## CTHT_0065480 – mevalonate kinase, Chaetomium thermophilum

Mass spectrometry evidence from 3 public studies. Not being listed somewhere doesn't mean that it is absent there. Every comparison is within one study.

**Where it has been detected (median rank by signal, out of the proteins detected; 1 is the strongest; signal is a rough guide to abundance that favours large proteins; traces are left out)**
cultured cells	no. 2600 of 5000 (1 study)
mycelium	no. 2300 of 3700 (1 study)

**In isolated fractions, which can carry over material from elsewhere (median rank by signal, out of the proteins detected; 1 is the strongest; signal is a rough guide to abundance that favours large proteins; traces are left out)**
cultured cells, high-molecular-weight SEC fractions	no. 800 of 3000 (1 study)